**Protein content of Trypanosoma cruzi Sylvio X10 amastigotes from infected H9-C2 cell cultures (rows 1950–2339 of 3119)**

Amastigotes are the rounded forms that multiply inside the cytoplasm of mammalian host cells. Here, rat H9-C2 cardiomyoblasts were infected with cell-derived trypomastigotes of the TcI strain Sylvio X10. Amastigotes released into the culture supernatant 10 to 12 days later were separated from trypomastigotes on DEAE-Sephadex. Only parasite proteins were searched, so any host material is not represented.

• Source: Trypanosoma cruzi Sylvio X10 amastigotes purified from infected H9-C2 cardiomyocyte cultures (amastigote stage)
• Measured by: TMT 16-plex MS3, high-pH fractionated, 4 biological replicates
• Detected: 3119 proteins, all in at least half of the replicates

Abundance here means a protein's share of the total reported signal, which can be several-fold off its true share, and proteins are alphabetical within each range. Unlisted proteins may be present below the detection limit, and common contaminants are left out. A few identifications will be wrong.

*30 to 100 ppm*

| symbol | accession | description |
| --- | --- | --- |
| C3747_101g86 | A0A2V2WFY7 | Uncharacterized protein |
| C3747_108g92 | A0A2V2WEA0 | Uncharacterized protein |
| C3747_10g328 | A0A2V2XH33 | NADAR domain-containing protein |
| C3747_10g952c | A0A2V2VW33 | 40S ribosomal protein S26 |
| C3747_111g160 | A0A2V2WFV8 | LIM zinc-binding domain-containing protein |
| C3747_113g88 | A0A2V2WDF1 | Leucine-rich repeat, ribonuclease inhibitor subtype domain-containing protein |
| C3747_11g1975c | A0A2V2XE93 | Putative Archaic Translocase of outer membrane 14 kDa subunit |
| C3747_11g502 | A0A2V2XF52 | Transport protein particle (TRAPP) component |
| C3747_133g203c | A0A2V2W9W3 | Putative calpain-like cysteine peptidase |
| C3747_148g104 | A0A2V2WD14 | Peptide deformylase |
| C3747_14g78 | A0A2V2XBE7 | Mitochondrial RNA binding protein |
| C3747_152g81 | A0A2V2W6X6 | Putative agmatinase |
| C3747_15g396 | A0A2V2XC21 | Uncharacterized protein |
| C3747_168g405c | A0A2V2V336 | Uncharacterized protein |
| C3747_172g69 | A0A2V2W7G2 | Putative GTP-binding protein |
| C3747_181g50 | A0A2V2W5R5 | Putative GTP-binding protein |
| C3747_18g155 | A0A2V2X9T4 | Serine/threonine-protein phosphatase 4 regulatory subunit 1 |
| C3747_191g46 | A0A2V2W350 | Putative transmembrane protein |
| C3747_19g182 | A0A2V2XAT3 | Ribosome assembly factor mrt4 |
| C3747_1g1744c | A0A2V2W210 | c-Myc-binding protein |
| C3747_1g43 | A0A2V2XLZ1 | FCP1 homology domain-containing protein |
| C3747_1g478 | A0A2V2XRD0 | Frag1/DRAM/Sfk1 family |
| C3747_1g766 | A0A2V2XVF9 | Serine aminopeptidase S33 domain-containing protein |
| C3747_20g261c | A0A2V2X7Z8 | Uncharacterized protein |
| C3747_212g40 | A0A2V2VU56 | DNA-directed RNA polymerase |
| C3747_229g59 | A0A2V2VSX0 | Band 7 domain-containing protein |
| C3747_234g20 | A0A2V2VS18 | Putative Cytochrome oxidase c subunit VIb |
| C3747_23g134 | A0A2V2X8N0 | Uncharacterized protein |
| C3747_250g52 | A0A2V2VM85 | Putative lectin |
| C3747_252g24 | A0A2V2VKX2 | Uncharacterized protein |
| C3747_261g20 | A0A2V2VLH6 | Uncharacterized protein |
| C3747_282g12 | A0A2V2VCC9 | Splicing factor PTSR1 interacting protein |
| C3747_284g156c | A0A2V2UW95 | Putative RNA-binding protein |
| C3747_299g11 | A0A2V2VAR5 | Putative guanine-nucleotide-exchange-factor |
| C3747_29g255 | A0A2V2X3P2 | Putative Unc104-like kinesin |
| C3747_2g282 | A0A2V2XUB0 | Uncharacterized protein |
| C3747_2g483 | A0A2V2XN87 | Putative ribosome biogenesis protein |
| C3747_2g537 | A0A2V2XL69 | Glycylpeptide N-tetradecanoyltransferase |
| C3747_33g216 | A0A2V2X214 | Uncharacterized protein |
| C3747_34g67 | A0A2V2X2H0 | Enkurin domain-containing protein |
| C3747_357g20 | A0A2V2V232 | Putative Tob55 |
| C3747_369g10 | A0A2V2V1B0 | Putative trans-sialidase, Group VIII |
| C3747_36g722c | A0A2V2X0L2 | Succinate dehydrogenase subunit |
| C3747_41g116 | A0A2V2WZ50 | Putative ubiquitin hydrolase |
| C3747_41g311 | A0A2V2WYJ5 | Uncharacterized protein |
| C3747_435g2 | A0A2V2UZ34 | Uncharacterized protein |
| C3747_45g247 | A0A2V2WWZ3 | J domain-containing protein |
| C3747_47g112 | A0A2V2X2J5 | Putative RNA-binding protein |
| C3747_47g239 | A0A2V2WXB0 | Uncharacterized protein |
| C3747_4g735 | A0A2V2XL92 | Leucine-rich repeat protein (LRRP) |
| C3747_50g161 | A0A2V2X1J4 | FAM91 N-terminal domain-containing protein |
| C3747_55g120 | A0A2V2WU74 | E2 ubiquitin-conjugating enzyme |
| C3747_60g169 | A0A2V2WRR4 | Uncharacterized protein |
| C3747_61g192 | A0A2V2WRT5 | Putative monothiol glutaredoxin |
| C3747_62g150 | A0A2V2WXG5 | Uncharacterized protein |
| C3747_63g149 | A0A2V2WR51 | Putative phosphomannomutase-like protein |
| C3747_63g50c | A0A2V2WQS3 | Putative acyl-CoA binding protein |
| C3747_66g82 | A0A2V2WSU4 | Uncharacterized protein |
| C3747_69g187 | A0A2V2WRW0 | Putative dynein arm light chain |
| C3747_6g520 | A0A2V2XNX7 | DNA-(apurinic or apyrimidinic site) endonuclease |
| C3747_89g71 | A0A2V2WK64 | Putative peroxisomal targeting signal 2 receptor |
| C3747_90g160 | A0A2V2WKN1 | Uncharacterized protein |
| C3747_96g14 | A0A2V2WGY3 | Uncharacterized protein |
| C3747_99g150 | A0A2V2WIL3 | Putative 2-aminoethylphosphonate:pyruvateaminotransferase-likeprotein,putative |
| C3747_9g355 | A0A2V2XFK1 | Leucine-rich repeat protein |
| C4B63_101g13 | A0A2V2UW86 | Uncharacterized protein |
| C4B63_102g56 | A0A2V2UQ61 | Uncharacterized protein |
| C4B63_10g140 | A0A2V2VSH4 | Putative COPII coat assembly protein sec16 |
| C4B63_10g442 | A0A2V2VUA4 | Peroxin-7 |
| C4B63_10g453 | A0A2V2VRD4 | Putative ABC transporter |
| C4B63_10g482 | A0A2V2VS65 | DNA-directed RNA polymerase II subunit RPB4 |
| C4B63_111g29 | A0A2V2URA8 | UBX domain-containing protein |
| C4B63_111g47 | A0A2V2UVC6 | non-specific serine/threonine protein kinase |
| C4B63_113g34 | A0A2V2UV20 | Putative ABC transporter |
| C4B63_113g64 | A0A2V2UU27 | Uncharacterized protein |
| C4B63_11g18 | A0A2V2VR80 | Elongation factor 2 |
| C4B63_11g79 | A0A2V2VSD6 | Translation elongation factor KOW-like domain-containing protein |
| C4B63_12g24 | A0A2V2VPT2 | ferroxidase |
| C4B63_12g388 | A0A2V2VSD2 | Uncharacterized protein |
| C4B63_138g26 | A0A2V2UPC0 | Putative translation-associated element 2 |
| C4B63_13g120 | A0A2V2VP98 | Uncharacterized protein |
| C4B63_13g143 | A0A2V2VPT3 | Uncharacterized protein |
| C4B63_13g166 | A0A2V2VP17 | Leucine carboxyl methyltransferase 1 |
| C4B63_13g170 | A0A2V2VPB2 | Putative pumilio/PUF RNA binding protein 1 |
| C4B63_13g1708c | A0A2V2VQJ2 | Putative iron-sulfur cluster assembly protein |
| C4B63_13g261 | A0A2V2VNP8 | Uncharacterized protein |
| C4B63_14g222 | A0A2V2VR07 | Uncharacterized protein |
| C4B63_14g248 | A0A2V2VU69 | Protein kinase domain-containing protein |
| C4B63_14g3 | A0A2V2VPL2 | Putative hexose transporter |
| C4B63_152g41 | A0A2V2UND7 | Putative retrotransposon hot spot (RHS) protein |
| C4B63_155g10 | A0A2V2UQT3 | Putative trans-sialidase |
| C4B63_16g148 | A0A2V2VNN4 | Putative vesicle transport v-SNARE 11 |
| C4B63_16g293 | A0A2V2VLN4 | Putative inositol 1,4,5-trisphosphate receptor |
| C4B63_178g43 | A0A2V2ULM2 | tRNA ligase phosphodiesterase domain-containing protein |
| C4B63_17g118 | A0A2V2VMP9 | CRAL-TRIO domain-containing protein |
| C4B63_17g195 | A0A2V2VLP9 | Putative cop-coated vesicle membrane protein p24 |
| C4B63_17g84 | A0A2V2VKL2 | Calpain catalytic domain-containing protein |
| C4B63_187g30 | A0A2V2ULL5 | Kinase binding protein CGI-121 |
| C4B63_189g13 | A0A2V2UQ71 | Putative surface antigen 2 (CA-2) |
| C4B63_189g31 | A0A2V2ULQ1 | Putative peroxin 12 |
| C4B63_18g133 | A0A2V2VJY3 | Putative serine/threonine protein phosphatase |
| C4B63_196g27 | A0A2V2UKQ4 | Putative peroxisomal membrane protein 4 |
| C4B63_19g123 | A0A2V2VLS9 | Putative RNA-binding protein |
| C4B63_19g140 | A0A2V2VIX8 | Putative elongation factor 2 |
| C4B63_19g198 | A0A2V2VPS1 | Ribokinase |
| C4B63_19g22 | A0A2V2VL93 | WW domain-containing protein |
| C4B63_1g51 | A0A2V2W6E9 | Bromo domain-containing protein |
| C4B63_20g45 | A0A2V2VKB0 | Chromatin target of PRMT1 protein C-terminal domain-containing protein |
| C4B63_21g116 | A0A2V2VGV0 | Uncharacterized protein |
| C4B63_21g282 | A0A2V2VHA2 | Mitogen-activated protein kinase |
| C4B63_220g13 | A0A2V2UJR7 | Peptidyl-prolyl cis-trans isomerase |
| C4B63_230g14 | A0A2V2UJN8 | Thioesterase |
| C4B63_233g11 | A0A2V2UYW0 | Nexin-dynein regulatory complex 4 |
| C4B63_233g5 | A0A2V2UNH1 | Pru domain-containing protein |
| C4B63_236g18 | A0A2V2UJ82 | Protein kinase A regulatory subunit |
| C4B63_23g40 | A0A2V2VEZ3 | Putative mitochondrial protein 99 |
| C4B63_23g85 | A0A2V2VFT8 | Leucine-rich repeat-containing protein |
| C4B63_241g7 | A0A2V2UJT7 | Putative ribonuclease inhibitor-like protein |
| C4B63_242g1 | A0A2V2UZR7 | Zinc finger LSD1-type domain-containing protein |
| C4B63_243g4 | A0A2V2ULW8 | Present in the outer mitochondrial membrane proteome 37 |
| C4B63_249g22 | A0A2V2UJL0 | Putative dihydrolipoamide dehydrogenase |
| C4B63_24g194 | A0A2V2VES5 | Putative microtubule-associated protein |
| C4B63_25g317 | A0A2V2VE11 | Putative threonine synthase |
| C4B63_25g321 | A0A2V2VDJ2 | Uncharacterized protein |
| C4B63_267g12 | A0A2V2UMD3 | Pre-mRNA-splicing factor 38 C-terminal domain-containing protein |
| C4B63_279g8 | A0A2V2UL95 | Ubiquitin carboxyl-terminal hydrolase |
| C4B63_28g112 | A0A2V2VBZ1 | Mitochondrial RNA binding protein 1 |
| C4B63_28g80 | A0A2V2VFQ6 | Putative DnaJ chaperone protein |
| C4B63_28g99 | A0A2V2VBY0 | Transmembrane protein |
| C4B63_2g209 | A0A2V2W1P0 | Present in the outer mitochondrial membrane proteome 6 |
| C4B63_2g305 | A0A2V2W3H7 | Uncharacterized protein |
| C4B63_2g346 | A0A2V2W226 | Uncharacterized protein |
| C4B63_2g362 | A0A2V2W3M2 | PH domain-containing protein |
| C4B63_2g383 | A0A2V2W232 | Putative RNA editing complex protein MP46 |
| C4B63_2g43 | A0A2V2W116 | Short-chain dehydrogenase |
| C4B63_2g810 | A0A2V2W2V2 | Putative aminotransferase |
| C4B63_2g816 | A0A2V2W1L0 | Uncharacterized protein |
| C4B63_30g172 | A0A2V2VDL6 | Kinesin |
| C4B63_30g225 | A0A2V2VDH8 | t-SNARE coiled-coil homology domain-containing protein |
| C4B63_30g231 | Q8T5T8 | Bifunctional dihydrofolate reductase-thymidylate synthase |
| C4B63_31g107 | A0A2V2VAG2 | Uncharacterized protein |
| C4B63_31g169 | A0A2V2VEF7 | VWFA domain-containing protein |
| C4B63_331g5 | A0A2V2UHC7 | Hexosyltransferase |
| C4B63_339g2 | A0A2V2UH60 | Putative cytidine deaminase-like protein |
| C4B63_37g414 | A0A2V2VA57 | Putative retrotransposon hot spot (RHS) protein |
| C4B63_39g354 | A0A2V2V7B2 | EF-hand domain-containing protein |
| C4B63_3g1102 | A0A2V2VZJ4 | OTU domain-containing protein |
| C4B63_40g112 | A0A2V2V6A7 | Uncharacterized protein |
| C4B63_40g29 | A0A2V2V6S9 | Flagella associated protein |
| C4B63_40g40 | A0A2V2V648 | Uncharacterized protein |
| C4B63_40g94 | A0A2V2V6Q0 | Basal body component |
| C4B63_41g237 | A0A2V2V644 | CSD domain-containing protein |
| C4B63_41g240 | A0A2V2V8H6 | Bromo domain-containing protein |
| C4B63_42g240 | A0A2V2V5T9 | Serine peptidase |
| C4B63_42g269 | A0A2V2V4R8 | Putative retrotransposon hot spot protein (RHS,) |
| C4B63_42g270 | A0A2V2V7Q9 | Putative retrotransposon hot spot (RHS) protein |
| C4B63_42g80 | A0A2V2V5Y9 | Succinate dehydrogenase assembly factor 2, mitochondrial |
| C4B63_43g197 | A0A2V2V5C0 | Flagellum attachment zone protein 6 |
| C4B63_43g74 | A0A2V2V570 | Putative retrotransposon hot spot (RHS) protein |
| C4B63_44g118 | A0A2V2V4X1 | Uncharacterized protein |
| C4B63_44g129 | A0A2V2V8A5 | PPM-type phosphatase domain-containing protein |
| C4B63_44g188 | A0A2V2V4G6 | C2 domain-containing protein |
| C4B63_44g192 | A0A2V2V6W5 | Putative mitochondrial RNA binding protein |
| C4B63_44g211 | A0A2V2V4U4 | Mevalonate kinase |
| C4B63_45g211 | A0A2V2V7N8 | Putative acyl-CoA dehydrogenase, mitochondrial |
| C4B63_47g81 | A0A2V2V748 | Uncharacterized protein |
| C4B63_48g114 | A0A2V2V6T3 | MORN repeat-containing protein |
| C4B63_48g121 | A0A2V2V331 | Conserved oligomeric Golgi complex subunit 3 |
| C4B63_48g28 | A0A2V2V6K6 | Geranylgeranyl transferase type-2 subunit alpha |
| C4B63_49g116 | A0A2V2V259 | Mitochondrial import receptor subunit |
| C4B63_49g162 | A0A2V2V4S0 | Putative 60S ribosomal protein L14 |
| C4B63_4g383 | A0A2V2VYR7 | Diphosphomevalonate decarboxylase |
| C4B63_4g467 | A0A2V2VZW6 | CH-like domain-containing protein |
| C4B63_4g497 | A0A2V2VY93 | GDP-mannose 4,6-dehydratase |
| C4B63_4g87 | A0A2V2W043 | MORN repeat-containing protein 3 |
| C4B63_528g5 | A0A2V2UH87 | Uncharacterized protein |
| C4B63_52g164 | A0A2V2V1F8 | Uncharacterized protein |
| C4B63_55g168 | A0A2V2V0I3 | Uncharacterized protein |
| C4B63_55g66 | A0A2V2V0U3 | Amidase domain-containing protein |
| C4B63_56g90 | A0A2V2UZX3 | NADH dehydrogenase [ubiquinone] 1 beta subcomplex subunit 11, mitochondrial |
| C4B63_57g111 | A0A2V2V0C1 | RNA uridylyltransferase |
| C4B63_57g123 | A0A2V2UZY5 | Uncharacterized protein |
| C4B63_57g79 | A0A2V2V046 | COP9 signalosome complex subunit 12 |
| C4B63_58g51 | A0A2V2V3B4 | ATP pyrophosphate-lyase |
| C4B63_58g58 | A0A2V2UZX0 | Leucine-rich repeat protein (LRRP) |
| C4B63_60g174 | A0A2V2UYB5 | adenylate kinase |
| C4B63_61g142 | A0A2V2V165 | Uncharacterized protein |
| C4B63_61g24 | A0A2V2UZ19 | Putative FG-GAP repeat protein |
| C4B63_63g39 | A0A2V2V222 | EF-hand domain-containing protein |
| C4B63_63g54 | A0A2V2V416 | protein-L-isoaspartate(D-aspartate) O-methyltransferase |
| C4B63_63g58 | A0A2V2UXQ2 | NUC153 domain-containing protein |
| C4B63_69g318c | A0A2V2UXP7 | Uncharacterized protein |
| C4B63_6g409 | A0A2V2VZ22 | Uncharacterized protein |
| C4B63_6g500 | A0A2V2VYS2 | Putative dynein heavy chain |
| C4B63_70g67 | A0A2V2UX43 | Putative NGG1 interacting factor 3 |
| C4B63_73g70 | A0A2V2UWP7 | Putative retrotransposon hot spot (RHS) protein |
| C4B63_79g1 | A0A2V2UVW7 | Putative R27-2 protein |
| C4B63_7g203 | A0A2V2VV33 | Putative antigenic protein |
| C4B63_7g258 | A0A2V2W0M3 | Right handed beta helix domain-containing protein |
| C4B63_7g306 | A0A2V2VV55 | Putative cleavage and polyadenylation specificity factor |
| C4B63_7g424 | A0A2V2W074 | Serine/threonine-protein kinase TOR |
| C4B63_84g56 | A0A2V2UUR4 | Surface membrane protein |
| C4B63_84g74 | A0A2V2V004 | Uncharacterized protein |
| C4B63_85g59 | A0A2V2UX57 | Uncharacterized protein |
| C4B63_86g2 | A0A2V2UUN7 | J domain-containing protein |
| C4B63_8g522 | A0A2V2VTI5 | Importin N-terminal domain-containing protein |
| C4B63_90g47 | A0A2V2UTH7 | Non-canonical E2 ubiquitin-conjugating enzyme C-terminal domain-containing protein |
| C4B63_90g55 | A0A2V2UU44 | Putative TPR-repeat protein |
| C4B63_91g81 | A0A2V2UT09 | Putative trans-sialidase, Group II |
| C4B63_93g75 | A0A2V2UW51 | CHORD domain-containing protein |
| C4B63_95g16 | A0A2V2UTA4 | Uncharacterized protein |
| C4B63_9g219 | A0A2V2VSW2 | protein-tyrosine-phosphatase |
| C4B63_9g220 | A0A2V2VUN9 | Thioredoxin domain-containing protein |
| C4B63_9g335 | A0A2V2VUF5 | Putative cysteine peptidase, Clan CA, family C51 |
| C4B63_9g377 | A0A2V2VSJ2 | Present in the outer mitochondrial membrane proteome 22 |
| CPSF30 | Q6BCA8 | Cleavage polyadenylation specificity factor CPSF30 |
| ECC02_000657 | A0A7J6YI60 | Pre-mRNA-splicing factor 38 |
| ECC02_000733 | A0A7J6YHW5 | Myosin motor domain-containing protein |
| ECC02_000833 | A0A7J6YGL8 | EF-hand domain-containing protein |
| ECC02_001667 | A0A7J6YEV1 | Glycerol-3-phosphate dehydrogenase NAD-dependent N-terminal domain-containing protein |
| ECC02_002376 | A0A7J6YD41 | TATA-binding protein interacting (TIP20) domain-containing protein |
| ECC02_003292 | A0A7J6YB95 | Clu domain-containing protein |
| ECC02_003611 | A0A7J6Y9U0 | MP44 |
| ECC02_004300 | A0A7J6Y859 | Mitochondrial DNA polymerase I protein B |
| ECC02_004962 | A0A7J6Y5F2 | GPN-loop GTPase 3 |
| ECC02_005092 | A0A7J6Y600 | Vacuolar protein 14 C-terminal Fig4-binding domain-containing protein |
| ECC02_005150 | A0A7J6Y4U4 | Basal body protein |
| ECC02_005270 | A0A7J6Y4Y6 | tRNA(Phe) (4-demethylwyosine(37)-C(7)) aminocarboxypropyltransferase |
| ECC02_005432 | A0A7J6Y4Z7 | GAF domain-containing protein |
| ECC02_005910 | A0A7J6Y2Q1 | SET domain-containing protein |
| ECC02_005982 | A0A7J6Y3B3 | Uncharacterized protein |
| ECC02_006724 | A0A7J6Y2D2 | Uncharacterized protein |
| ECC02_007016 | A0A7J6XZZ4 | TFIIS N-terminal domain-containing protein |
| ECC02_008192 | A0A7J6XWQ7 | Uncharacterized protein |
| ECC02_009347 | A0A7J6XTB6 | RNA polymerases N / 8 kDa subunit |
| ECC02_009752 | A0A7J6XT24 | Uncharacterized protein |
| ECC02_009877 | A0A7J6XRX4 | Ras-related protein Rab-21 |
| ECC02_010276 | A0A7J6XRX3 | ODAD1 central coiled coil region domain-containing protein |
| ECC02_011623 | A0A7J6XN77 | Peptidase M20 dimerisation domain-containing protein |
| M4H2K1 | M4H2K1 | cysteine--tRNA ligase |
| MOQ_001810 | K2NFB9 | Serine aminopeptidase S33 domain-containing protein |
| MOQ_002083 | K2P9E5 | Uncharacterized protein |
| MOQ_004871 | K2N912 | J domain-containing protein |
| MOQ_005620 | K2M6J0 | Major vault protein |
| MOQ_005889 | K2M5W0 | Uncharacterized protein |
| MOQ_006436 | K2MVM4 | Trichohyalin |
| MOQ_006546 | K2MRJ0 | Enkurin domain-containing protein |
| MOQ_007596 | K2MSN4 | Uncharacterized protein |
| MOQ_007844 | K2MMQ3 | Polyribonucleotide 5'-hydroxyl-kinase Clp1 P-loop domain-containing protein |
| MOQ_008948 | K2MYA7 | Protein kinase, putative |
| MOQ_009391 | K2LVZ1 | Cysteine proteinase, putative |
| Tc00.1047053476733.10 | Q4CQF5 | Uncharacterized protein |
| Tc00.1047053503453.10 | Q4D8K6 | NADH-ubiquinone oxidoreductase complex I subunit |
| Tc00.1047053503999.70 | Q4DGD5 | Ras-family member, GTP-binding protein, putative |
| Tc00.1047053504167.40 | Q4CSB8 | Ubiquitin fusion degradation protein, putative |
| Tc00.1047053505997.60 | Q4DWB1 | Retrotransposon hot spot (RHS) protein, putative |
| Tc00.1047053506263.40 | Q4CU49 | ESCRT-II complex subunit VPS22 |
| Tc00.1047053506289.40 | Q4DVZ8 | Uncharacterized protein |
| Tc00.1047053506435.420 | Q4E300 | EF-hand domain-containing protein |
| Tc00.1047053506559.470 | Q4E581 | Ribosomal protein L35A, putative |
| Tc00.1047053506649.50 | Q4DE34 | Cytochrome c oxidase assembly factor, putative |
| Tc00.1047053506661.140 | Q4DHX0 | Potassium channel domain-containing protein |
| Tc00.1047053506943.130 | Q4DCN1 | Uncharacterized protein |
| Tc00.1047053506945.200 | Q4DX80 | Mago nashi-like protein, putative |
| Tc00.1047053507513.80 | Q4D915 | ISWI complex protein |
| Tc00.1047053507569.10 | Q4CTC8 | Flagellar Member 3 |
| Tc00.1047053507991.40 | Q4DJF5 | PH domain-containing protein |
| Tc00.1047053508153.1080 | Q4E5Y7 | Uncharacterized protein |
| Tc00.1047053508321.60 | Q4CYH4 | Dynamin N-terminal domain-containing protein |
| Tc00.1047053508355.10 | Q4E3C9 | Uncharacterized protein |
| Tc00.1047053508723.24 | Q4DFK5 | J domain-containing protein |
| Tc00.1047053508817.140 | Q4DKD9 | NET1-associated nuclear protein 1 (U3 small nucleolar RNA-associated protein 17) |
| Tc00.1047053508851.200 | Q4DJB4 | NUP-1 protein |
| Tc00.1047053508961.30 | Q4D0P0 | Trafficking protein particle complex subunit |
| Tc00.1047053509033.80 | Q4D9F7 | Chromatin target of PRMT1 protein C-terminal domain-containing protein |
| Tc00.1047053509215.10 | Q4D2H0 | DNA polymerase |
| Tc00.1047053509683.70 | Q4DLT7 | Outer arm dynein-like, putative |
| Tc00.1047053509733.100 | Q4DWC3 | Translation elongation factor 1-beta, putative |
| Tc00.1047053509749.33 | Q4CPD8 | 60S ribosomal protein L29 |
| Tc00.1047053509875.170 | Q4E0C6 | Protein-serine/threonine kinase |
| Tc00.1047053510043.59 | Q4CZZ2 | Uncharacterized protein |
| Tc00.1047053510141.10 | Q4CQK0 | Oxidoreductase, putative |
| Tc00.1047053510491.20 | Q4D1A9 | Dynein light chain, putative |
| Tc00.1047053510579.70 | Q4D9L7 | Nascent polypeptide associated complex subunit, putative |
| Tc00.1047053510777.20 | Q4CNC1 | aspartate--tRNA ligase |
| Tc00.1047053510877.110 | Q4DPU8 | Vps52 coiled-coil domain-containing protein |
| Tc00.1047053511239.10 | Q4DJ44 | Uncharacterized protein |
| Tc00.1047053511277.340 | Q4E5G0 | Uncharacterized protein |
| Tc00.1047053511281.59 | Q4D9Z5 | Signal recognition particle subunit SRP19 |
| Tc00.1047053511391.140 | Q4DU60 | AP-2 complex subunit alpha |
| Tc00.1047053511391.180 | Q4DU57 | Golgi/lysosome glycoprotein, putative |
| Tc00.1047053511515.40 | Q4CPR7 | Heat shock 70 kDa protein, mitochondrial, putative |
| Tc00.1047053511727.50 | Q4DY53 | Uncharacterized protein |
| Tc00.1047053511733.120 | Q4D6Q3 | Fas-binding factor 1 C-terminal domain-containing protein |
| Tc00.1047053511857.10 | Q4D5V8 | Leucine-rich repeat protein (LRRP) |
| TCDM_00053 | V5BCR5 | Uncharacterized protein |
| TCDM_00071 | V5C2Q3 | Uncharacterized protein |
| TCDM_00077 | V5C2Q7 | EF-hand domain-containing protein |
| TCDM_00709 | V5BBE3 | Unspecified product |
| TCDM_00926 | V5DRY4 | non-specific serine/threonine protein kinase |
| TCDM_00998 | V5DS11 | Uncharacterized protein |
| TCDM_01508 | V5DQS5 | DUF4139 domain-containing protein |
| TCDM_01610 | V5BPA1 | Phosphoglycerate mutase |
| TCDM_01708 | V5BTC8 | Electron transfer flavoprotein-ubiquinone oxidoreductase |
| TCDM_01832 | V5BXQ7 | Deoxyuridine triphosphatase |
| TCDM_01846 | V5BT24 | Uncharacterized protein |
| TCDM_01881 | V5BNH6 | Exosome-associated protein 3 |
| TCDM_01902 | V5DPM3 | glutamine--fructose-6-phosphate transaminase (isomerizing) |
| TCDM_02010 | V5B7M5 | Uncharacterized protein |
| TCDM_02029 | V5BXJ4 | Repressor activator protein 1 |
| TCDM_02056 | V5BX06 | Uncharacterized protein |
| TCDM_02263 | V5BMG1 | 3-hydroxyisobutyryl-CoA hydrolase |
| TCDM_02356 | V5B6H7 | FYVE, RhoGEF and PH domain-containing protein 2 |
| TCDM_02764 | V5BV01 | Glycosylphosphatidylinositol (GPI) anchor |
| TCDM_02840 | V5BKY3 | ZFP family member |
| TCDM_02883 | V5DLK4 | PSP1 C-terminal domain-containing protein |
| TCDM_02907 | V5DLM7 | Uncharacterized protein |
| TCDM_03043 | V5BKG5 | Nucleoporin (NUP54/57) |
| TCDM_03072 | V5B4K2 | Uncharacterized protein |
| TCDM_03084 | V5B4K7 | Inositol-1-monophosphatase |
| TCDM_03134 | V5BUD9 | EF-hand domain-containing protein |
| TCDM_03461 | V5B3J6 | Hook complex protein, conserved |
| TCDM_03501 | V5BTA0 | CUE domain-containing protein |
| TCDM_03631 | V5DJK9 | NADH-dependent fumarate reductase |
| TCDM_03645 | V5BN83 | Endonuclease/exonuclease/phosphatase domain-containing protein |
| TCDM_03810 | V5BIH7 | Leucine-rich repeat protein |
| TCDM_03841 | V5BI39 | Coatomer subunit delta |
| TCDM_03952 | V5BHV8 | Uncharacterized protein |
| TCDM_03980 | V5BS04 | Mucin-like glycoprotein |
| TCDM_04083 | V5B297 | Hook complex protein, conserved |
| TCDM_04105 | V5BRL1 | Squalene monooxygenase |
| TCDM_04115 | V5DIG8 | Serine/threonine-protein phosphatase |
| TCDM_04448 | V5BQS6 | Uncharacterized protein |
| TCDM_04489 | V5BGF1 | Uncharacterized protein |
| TCDM_04591 | V5DH70 | Uncharacterized protein |
| TCDM_04625 | V5BQ28 | Calpain cysteine peptidase |
| TCDM_04711 | V5B0F8 | Uncharacterized protein |
| TCDM_04719 | V5DGT0 | Sarcoplasmic reticulum glycoprotein |
| TCDM_04779 | V5BPT3 | Chromatin binding protein |
| TCDM_04890 | V5BJT9 | Uncharacterized protein |
| TCDM_04928 | V5BPD9 | FCP1 homology domain-containing protein |
| TCDM_05149 | V5BES7 | Transmembrane protein |
| TCDM_05268 | V5BJ58 | Uncharacterized protein |
| TCDM_05287 | V5BEJ2 | Uncharacterized protein |
| TCDM_05301 | V5AZ68 | AN1-type domain-containing protein |
| TCDM_05404 | V5BND7 | Uncharacterized protein |
| TCDM_05439 | V5BEC0 | Ubiquinone biosynthesis protein |
| TCDM_05559 | V5DEU3 | Coiled-coil domain-containing protein 39 |
| TCDM_05815 | V5BMI4 | B30.2/SPRY domain-containing protein |
| TCDM_06144 | V5BH59 | Uncharacterized protein |
| TCDM_06177 | V5BCM0 | Translation initiation factor beta propellor-like domain-containing protein |
| TCDM_06535 | V5BGK1 | Uncharacterized protein |
| TCDM_06548 | V5BKW5 | Dolichyl-P-Man:GDP-Man5GlcNAc2-PP-dolichyl alpha-1,3-mannosyltransferase |
| TCDM_07007 | V5DBH6 | Uncharacterized protein |
| TCDM_07033 | V5BAR1 | MSP domain-containing protein |
| TCDM_07304 | V5BA93 | Uracil phosphoribosyltransferase |
| TCDM_07380 | V5BA88 | RanBP2-type domain-containing protein |
| TCDM_07383 | V5AUK1 | Uncharacterized protein |
| TCDM_07411 | V5AUL7 | Protein kinase domain-containing protein |
| TCDM_07523 | V5DA98 | Uncharacterized protein |
| TCDM_07527 | V5BEB5 | Cytochrome b5 heme-binding domain-containing protein |
| TCDM_07641 | V5BE63 | Uncharacterized protein |
| TCDM_07755 | V5ATV5 | DUF4200 domain-containing protein |
| TCDM_07787 | V5BIB1 | Thioredoxin |
| TCDM_08155 | V5D8S7 | Glycosomal membrane protein |
| TCDM_08186 | V5B895 | Leucine-rich repeat-containing protein 51 |
| TCDM_08436 | V5B7T1 | Peroxisome targeting signal 1 receptor |
| TCDM_08459 | V5BC65 | 4-oxalocrotonate decarboxylase |
| TCDM_08472 | V5BC74 | AMP-dependent synthetase/ligase domain-containing protein |
| TCDM_08492 | V5BGQ7 | BRCT domain-containing protein |
| TCDM_08593 | V5AS08 | Dynein regulatory complex subunit 2 |
| TCDM_08622 | V5BGI4 | Abnormal spindle-like microcephaly-associated protein ASH domain-containing protein |
| TCDM_08833 | V5BBE7 | ODAD1 central coiled coil region domain-containing protein |
| TCDM_09034 | V5BFJ0 | Uncharacterized protein |
| TCDM_09277 | V5AQB9 | Amastin |
| TCDM_09487 | V5D5P0 | 2,3-bisphosphoglycerate-independent phosphoglycerate mutase |
| TCDM_09507 | V5B9U0 | Uncharacterized protein |
| TCDM_10813 | V5D2B1 | CorA-like Mg2+ transporter protein |
| TCDM_10925 | V5BAR0 | Lebercilin domain-containing protein |
| TCDM_11258 | V5AKH8 | Retrotransposon hot spot (RHS) protein |
| TCDM_13772 | V5B4N0 | Uncharacterized protein |
| TCDM_13853 | V5B1H0 | Signal peptidase complex catalytic subunit SEC11 |
| TCDM_13909 | V5BA38 | peptidylprolyl isomerase |
| TCDM_14191 | V5BU68 | Ribosomal protein L37 |
| TCDM_14199 | V5BX96 | U6 snRNA-associated Sm-like protein LSm5p |
| TCDM_14244 | V5BJZ6 | Poly-zinc finger protein 2 |
| TCDM_14247 | V5B328 | Ankyrin repeat protein |
| TCDM_14365 | V5AU50 | Stress-response A/B barrel domain-containing protein |
| TCDM_14375 | V5BRV7 | 40S ribosomal protein S25 |
| TCDM_14410 | V5BFT8 | Uncharacterized protein |